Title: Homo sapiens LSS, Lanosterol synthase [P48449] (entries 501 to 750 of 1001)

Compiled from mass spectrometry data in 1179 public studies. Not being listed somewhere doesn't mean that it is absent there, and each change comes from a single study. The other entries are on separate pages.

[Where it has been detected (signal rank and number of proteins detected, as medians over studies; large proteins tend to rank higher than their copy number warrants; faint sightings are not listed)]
- MelJuSo cells [#2400 of 6700 (1 study)]
- PEER cells [#1700 of 3400 (1 study)]
- HCT116 cells [#2300 of 6100 (22 studies, middle half 1900 to 3200)]
- bone marrow mesenchymal progenitor cells [#1700 of 3500 (1 study)]
- pancreatic neuroendocrine neoplasm [#2400 of 7000 (1 study)]
- left atrium [#2100 of 5300 (1 study)]
- T-REx-293 cells [#2500 of 7100 (2 studies, 1700 to 3200)]
- renal proximal tubular epithelial cells (Homo sapiens with BK polyomavirus) [#2600 of 7500 (1 study)]
- skin-derived mast cells [#1900 of 4100 (1 study)]
- triple-negative breast cancer cells [#1400 of 2300 (1 study)]
- left atrial appendage [#1400 of 2200 (1 study)]
- AMO-1 cells [#2100 of 5300 (1 study)]
- SNU-C5 cells (Homo sapiens with Escherichia coli) [#2800 of 9100 (1 study)]
- honeycomb cyst airway [#1800 of 3500 (1 study)]
- THP-1 cells (Homo sapiens with Semliki Forest virus) [#2100 of 4900 (1 study)]
- SCC-25 cells [#1700 of 3300 (1 study)]
- anus [#1500 of 2600 (1 study)]
- endometrium [#1900 of 4000 (1 study)]
- BT40 cells [#2000 of 4600 (1 study)]
- AGS cells [#2200 of 5300 (3 studies, 520 to 2200)]
- UPMM3 cells [#1700 of 3200 (1 study)]
- epithelium overlying fibroblastic foci [#1500 of 2500 (1 study)]
- RPE1 cells [#2000 of 4200 (2 studies, 1900 to 2100)]
- A549 cells (Homo sapiens with Influenza A virus) [#2500 of 7100 (4 studies, 2200 to 3600)]
- left ventricle myocardium [#1600 of 2700 (2 studies)]
- HaCaT cells (Homo sapiens with Human alphaherpesvirus 1) [#2300 of 5800 (1 study)]
- KG-1a cells [#2300 of 6000 (1 study)]
- platelets [#1700 of 3300 (4 studies, 1400 to 1900)]
- acute myeloid leukemia cells [#2000 of 4300 (1 study)]
- cancer cell lines [#2500 of 6900 (2 studies, 1400 to 3700)]
- SNU-C5 cells [#2700 of 8000 (1 study)]
- WM239A cells [#2600 of 7200 (1 study)]
- breast tumor [#2000 of 4400 (6 studies, 1400 to 3100)]
- 2102Ep cells [#1700 of 3200 (1 study)]
- renal proximal tubular epithelial cells [#2700 of 7500 (1 study)]
- SiHa cells (Homo sapiens with Human papillomavirus type 16) [#1900 of 3900 (1 study)]
- MCF7-TR cells [#1700 of 3100 (1 study)]
- IMR-32 cells [#1700 of 3200 (1 study)]
- Panc-1 cells [#2500 of 6600 (5 studies, 1800 to 3000)]
- HT-1080 cells [#2200 of 5000 (5 studies, 1300 to 2500)]
- peripheral blood leukemia cells [#2300 of 5600 (3 studies, 2200 to 2400)]
- endothelial colony forming cells [#2800 of 8300 (1 study)]
- soleus muscle [#2100 of 4700 (2 studies, 1200 to 3100)]
- olfactory mucosa [#1800 of 3300 (1 study)]
- SK-N-BE(2)-C cells [#2200 of 4700 (1 study)]
- BT-549 cells [#2400 of 5900 (4 studies, 1600 to 2700)]
- HLE-B3 cells [#2200 of 4600 (1 study)]
- blastocyst [#2400 of 5800 (1 study)]
- SCaBER cells [#2300 of 5400 (1 study)]
- SGBS preadipocytes [#1600 of 2600 (1 study)]
- NCI-H838 cells [#1800 of 3100 (1 study)]
- 1411H cells [#1400 of 2100 (1 study)]
- blood neutrophils [#2000 of 4100 (2 studies, 1500 to 2600)]
- ovarian tumor [#2700 of 7300 (3 studies, 2500 to 3100)]
- lung endothelial cells [#2900 of 8500 (1 study)]
- MDA-MB-415 cells [#2000 of 4000 (1 study)]
- T cells [#2200 of 4800 (4 studies, 1300 to 3600)]
- Capan-2 cells [#1600 of 2400 (3 studies, 920 to 2300)]
- prefrontal cortex [#3000 of 8500 (1 study)]
- LM3 cells [#2300 of 5300 (1 study)]
- A431 cells [#2900 of 7900 (3 studies, 2600 to 3300)]
- lymphoma cell lines [#3100 of 9100 (1 study)]
- right ventricle myocardium [#1700 of 2600 (1 study)]
- mitral valve [#1800 of 3000 (1 study)]
- THP-1 cells [#2400 of 5500 (14 studies, middle half 1800 to 2700)]
- blood [#1900 of 3400 (1 study)]
- P12-ICHIKAWA cells [#1900 of 3300 (1 study)]
- mature monocyte-derived dendritic cells [#2000 of 3800 (1 study)]
- kidney endothelial cells [#3000 of 8500 (1 study)]
- frontal lobe [#1800 of 3000 (1 study)]
- UMRC-2 cells [#1600 of 2400 (1 study)]
- A1847 cells [#2200 of 4400 (1 study)]
- rectal cancer [#2100 of 4000 (1 study)]
- SD-1 cells [#2500 of 5700 (1 study)]
- iPSC-derived macrophages [#2200 of 4500 (4 studies, 1800 to 3400)]
- C3A cells [#1900 of 3400 (1 study)]
- peripheral blood AML blasts [#2400 of 5500 (1 study)]
- H441 cells [#2900 of 7600 (3 studies, 1400 to 3500)]
- monocytes [#1800 of 2800 (1 study)]
- 2-cell embryo [#2600 of 6100 (1 study)]
- Flp-In 293 cells [#2900 of 7700 (1 study)]
- tumor [#2600 of 6200 (1 study)]
- HCCLM3 cells [#2500 of 5800 (1 study)]
- RKO cells [#2800 of 7000 (5 studies, 2400 to 3100)]
- NCI-H929 cells [#3100 of 8500 (1 study)]
- WaGa cells (Homo sapiens with Merkel cell polyomavirus) [#2100 of 4200 (1 study)]
- left ventricle [#2400 of 5000 (5 studies, 1700 to 2900)]
- MOLT-16 cells [#1900 of 3400 (1 study)]
- white matter [#2300 of 4700 (2 studies, 1800 to 2800)]
- AML blasts [#2500 of 5800 (2 studies, 2200 to 2900)]
- pancreatic tumor [#3000 of 8200 (2 studies, 2500 to 3600)]
- tonsil [#2400 of 5000 (1 study)]
- UPMD2 cells [#1900 of 3200 (1 study)]
- KM12 cells [#2500 of 5500 (2 studies, 1200 to 3800)]
- HFFF2 cells (Homo sapiens with Human betaherpesvirus 5) [#2800 of 6800 (1 study)]
- monocyte-derived mature dendritic cells [#2100 of 3900 (1 study)]
- TIG-3 cells [#2800 of 6700 (1 study)]
- Expi293F cells [#2000 of 3400 (1 study)]
- memory T cells [#2600 of 5500 (1 study)]
- Merkel cell carcinoma xenograft tumor (Homo sapiens with Mus musculus) [#3600 of 11000 (1 study)]
- VL-17A cells [#2700 of 6100 (1 study)]
- NCI-H292 cells [#2700 of 6000 (1 study)]
- A375R cells [#2600 of 5600 (1 study)]
- pleura [#2600 of 5500 (1 study)]
- NCI-H2030 cells [#2700 of 6200 (1 study)]
- HFF-1 cells (Homo sapiens with Monkeypox virus) [#1900 of 3000 (1 study)]
- right atrium [#2500 of 5200 (2 studies, 2200 to 2800)]
- amniotic fluid cells [#1800 of 2700 (1 study)]
- MFM223 and MDA-MB-231 cells [#2900 of 6900 (1 study)]
- colorectal adenoma [#2500 of 5200 (2 studies, 2400 to 2700)]
- BLM cells [#3100 of 7700 (1 study)]
- EA.hy926 cells [#3100 of 7900 (2 studies, 2900 to 3400)]
- perirhinal cortex [#2500 of 4900 (1 study)]
- NCI-H1568 cells [#3000 of 7200 (1 study)]
- pancreatic stroma [#2600 of 5300 (1 study)]
- A549 cells (Homo sapiens with Simian adenovirus Y25 with Severe acute respiratory syndrome coronavirus 2) [#2800 of 6400 (1 study)]
- NCI-H1975 cells [#2600 of 5500 (2 studies, 1700 to 3600)]
- small airway [#1800 of 2600 (1 study)]
- KM12SM cells [#2900 of 6700 (1 study)]
- DAOY cells [#2800 of 5900 (2 studies, 2600 to 2900)]
- SIG-M5 cells [#2700 of 5800 (1 study)]
- NLF cells [#2100 of 3600 (1 study)]
- CHME3 cells [#2200 of 3800 (1 study)]
- OCI-AML3 cells [#2400 of 4300 (3 studies, 2100 to 2400)]
- placental villi (Homo sapiens with Zika virus) [#2000 of 3200 (1 study)]
- kidney tubules [#2600 of 5000 (1 study)]
- olfactory bulb [#2100 of 3300 (1 study)]
- paraganglioma [#2100 of 3500 (1 study)]
- ovarian carcinoma [#2400 of 4400 (1 study)]
- SKM-1 cells [#2800 of 6000 (1 study)]
- placental villi [#2100 of 3200 (1 study)]
- pheochromocytoma cells [#2200 of 3600 (1 study)]
- hematopoietic stem cells [#2200 of 3500 (1 study)]
- NB4 cells [#2600 of 4900 (2 studies, 2500 to 2700)]
- kidney organoids [#2300 of 3800 (2 studies, 2200 to 2400)]
- A375 cells [#2900 of 6200 (10 studies, middle half 2200 to 3200)]
- urinary bladder [#2500 of 4600 (1 study)]
- brain endothelial cells [#3400 of 8500 (1 study)]
- Burkitt lymphoma tumor [#2600 of 4900 (1 study)]
- leukemic stem/progenitor cells [#3300 of 7800 (1 study)]
- OCI-AML5 cells [#2900 of 5900 (1 study)]
- temporal cortex [#2800 of 5300 (1 study)]
- AsPC-1 cells [#2800 of 5300 (2 studies, 2500 to 3000)]
- OVSAHO cells [#2700 of 5000 (1 study)]
- AML cells [#2900 of 6000 (3 studies, 1600 to 3200)]
- medulla oblongata [#2000 of 2900 (1 study)]
- B cells [#2600 of 4900 (2 studies, 920 to 4400)]
- SK-MEL-239 cells [#2600 of 4700 (1 study)]
- CD4+CCR6+ T cells [#2700 of 5000 (1 study)]
- HK-2 cells (Homo sapiens with Severe acute respiratory syndrome coronavirus 2) [#2500 of 4300 (1 study)]
- cerebral cortex [#3000 of 6100 (2 studies, 2900 to 3100)]
- NALM-6 cells [#3500 of 8100 (1 study)]
- nasal mucosa [#2400 of 4000 (1 study)]
- ChiPS4 cells [#2400 of 3900 (1 study)]
- pancreatic tumor epithelium [#2200 of 3200 (1 study)]
- CA1 region of hippocampus [#2800 of 5300 (1 study)]
- PeTa cells [#2400 of 3700 (1 study)]
- kidney [#2600 of 4500 (3 studies, 2000 to 3100)]
- hippocampus [#2900 of 5300 (1 study)]
- skull [#2600 of 4200 (2 studies, 1900 to 3300)]
- SW48 cells [#2300 of 3400 (1 study)]
- A549-ACE2 cells [#3000 of 5700 (3 studies, 3000 to 3600)]
- ES-2 cells [#2800 of 4800 (1 study)]
- stratum corneum [#2400 of 3500 (1 study)]
- HEK293T cells (Homo sapiens with Severe acute respiratory syndrome coronavirus 2) [#3000 of 5200 (1 study)]
- skull bone marrow [#2700 of 4300 (1 study)]
- A549 cells (Homo sapiens with Human adenovirus C serotype 5) [#3100 of 5600 (1 study)]
- mobilized peripheral blood CD34+ cells [#3700 of 8300 (1 study)]
- HEK293A cells [#2700 of 4400 (1 study)]
- HCC1937 cells [#2600 of 4100 (1 study)]
- A549 cells (Homo sapiens with Influenza B virus) [#3000 of 5300 (1 study)]
- CD34+ hematopoietic stem/progenitor cells [#3500 of 7000 (1 study)]
- germinal vesicle oocytes [#3300 of 6000 (1 study)]
- naive T cells [#3100 of 5400 (1 study)]
- neutrophils [#2700 of 3900 (2 studies, 2000 to 3500)]
- A549-ACE2 cells (Homo sapiens with Severe acute respiratory syndrome-related coronavirus) [#3300 of 5700 (1 study)]
- EOL-1 cells [#3400 of 5900 (1 study)]
- entorhinal cortex [#3100 of 4800 (1 study)]
- hippocampal graft (Homo sapiens with Mus musculus) [#4100 of 7600 (1 study)]
- low-grade serous ovarian carcinoma cell lines [#3500 of 5500 (1 study)]
- A549-ACE2 cells (Homo sapiens with Severe acute respiratory syndrome coronavirus 2) [#3600 of 5700 (3 studies, 3300 to 3600)]
- pelvis [#3800 of 5400 (1 study)]
- SEM cells [#4800 of 8100 (1 study)]
- MD55A3 cells [#5000 of 7700 (1 study)]

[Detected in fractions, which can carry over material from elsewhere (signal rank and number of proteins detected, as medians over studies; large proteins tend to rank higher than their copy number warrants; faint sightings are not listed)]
- SUM159PT cells, lipid droplets [#38 of 620 (1 study)]
- P493-6 cells, membranes [#83 of 2700 (1 study)]
- THP-1 macrophages, lipid droplets [#72 of 1600 (1 study)]
- retinal pigment epithelium, mitochondria-enriched fraction [#130 of 4100 (1 study)]
- liver, microsomes [#130 of 3800 (1 study)]
- MCF7 cells, membrane and organelle fraction [#150 of 1800 (1 study)]
- HEK293T cells, REEP5-positive ER membrane vesicles [#210 of 3700 (1 study)]
- adipocytes, mitochondria [#170 of 2000 (1 study)]
- fetal cortex cerebroids, insoluble extracellular matrix fraction [#190 of 2500 (1 study)]
- N/TERT keratinocytes, cell surface [#210 of 2800 (1 study)]
- skin, amyloid fibril extract [#170 of 1900 (1 study)]
- iPSC-derived cortical neurons, insoluble fraction [#250 of 3200 (1 study)]
- MCF7 cells, nucleus [#170 of 980 (1 study)]
- adipocytes, extracellular vesicles [#180 of 920 (1 study)]
- liver, low-speed pellet [#370 of 3600 (1 study)]
- metastatic melanoma tissue, extracellular vesicles [#510 of 6000 (1 study)]
- HT-1197 cells, amyloid fraction [#270 of 1500 (1 study)]
- HEK293T cells, SEC61b-positive ER membrane vesicles [#290 of 1700 (1 study)]
- kidney organoids, cellular fraction [#460 of 4100 (1 study)]
- PC-3 cells, membranes [#500 of 4600 (1 study)]
- myoblasts, membranes [#410 of 3000 (1 study)]
- glioblastoma cells, mitochondria-associated membranes [#700 of 7500 (1 study)]
- retina, RIPA buffer extract [#550 of 4600 (1 study)]
- RT4 cells, amyloid fraction [#300 of 1300 (1 study)]
- IMR-5 cells, plasma membrane [#580 of 4500 (1 study)]
- HCT116 cells, nucleus [#620 of 4700 (1 study)]
- HEK293T cells, extracellular vesicles [#470 of 2500 (1 study)]
- SHEP21N cells, membranes [#530 of 3200 (1 study)]
- Jurkat cells, extracellular vesicles [#610 of 4100 (2 studies, 220 to 990)]
- A549 cells, late endosomes (Homo sapiens with Influenza A virus) [#820 of 7200 (1 study)]
- fibroblasts, organelles [#800 of 6700 (1 study)]
- fibroblasts, organelles (Homo sapiens with Murine respirovirus) [#830 of 6700 (1 study)]
- engineered vascular tissue, soluble extract [#930 of 8100 (1 study)]
- ARPE-19 cells, late endosomes [#510 of 2400 (1 study)]
- induced pluripotent stem cells, mitochondria-enriched membranes [#650 of 3300 (1 study)]
- HEK293T cells, lysosomes [#590 of 2700 (1 study)]
- rhabdomyosarcoma cells, membranes [#780 of 4500 (1 study)]
- MRC-5 cells, membranes [#630 of 2800 (1 study)]
- HEK293 cells, mitochondria [#880 of 5200 (4 studies, 670 to 1100)]
- BEAS-2B cells, cytoplasm [#760 of 3800 (1 study)]
- A549 cells, early endosomes (Homo sapiens with Influenza A virus) [#1100 of 7400 (1 study)]
- virions (Zaire ebolavirus with Homo sapiens) [#750 of 3300 (1 study)]
- HEK293F cells, cytoplasm [#990 of 5700 (1 study)]
- U2OS cells, mitochondria [#600 of 2100 (1 study)]
- HAP1 cells, mitochondria [#690 of 2700 (1 study)]
- fibroblasts, mitochondria [#640 of 2300 (1 study)]
- HCT116 cells, membranes [#640 of 2400 (1 study)]
- IMR-90 cells, soluble fraction [#1100 of 7100 (1 study)]
- U2OS cells, nucleus [#750 of 3100 (1 study)]
- fibroblasts, mitochondria-enriched membranes [#760 of 3100 (1 study)]
- U2OS cells, mitochondria-enriched membranes [#860 of 3900 (1 study)]
- HCT116 cells, mitochondria [#730 of 2700 (1 study)]
- engineered vascular tissue, ECM-enriched extract (guanidine) [#1200 of 7800 (1 study)]
- foreskin fibroblasts, cytoplasm [#1100 of 5900 (1 study)]
- SK-N-AS cells, plasma membrane [#930 of 4400 (1 study)]
- K562 cells, lysosomal insoluble fraction [#880 of 3600 (1 study)]
- fetal cortex cerebroids, cellular CHAPS-soluble fraction [#770 of 2700 (1 study)]
- K562 cells, lysosomes [#930 of 3700 (1 study)]
- vascular smooth muscle cells, extracellular vesicles [#950 of 3900 (1 study)]
- U2OS cells, mitochondrial membranes [#930 of 3600 (1 study)]
- HEK293T cells, mitochondria [#830 of 2900 (1 study)]
- IMR-90 cells, insoluble fraction [#1300 of 7300 (1 study)]
- MDA-MB-231 cells, membranes [#1000 of 4300 (1 study)]
- fibroblasts, nucleus [#1300 of 6600 (1 study)]
- fibroblasts, nucleus (Homo sapiens with Murine respirovirus) [#1300 of 6600 (1 study)]
- K562 cells, mitochondria [#890 of 3100 (1 study)]